PE 18:1_22:3

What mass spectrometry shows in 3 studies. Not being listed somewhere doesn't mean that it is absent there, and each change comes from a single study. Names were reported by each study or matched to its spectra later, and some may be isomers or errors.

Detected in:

- iPSC-derived cardiomyocytes (Homo sapiens): 1 study
- A549 cells (Homo sapiens): 1 study
- A549 cells (Homo sapiens with Rickettsia parkeri): 1 study
- PANC-1 cells (Homo sapiens): 1 study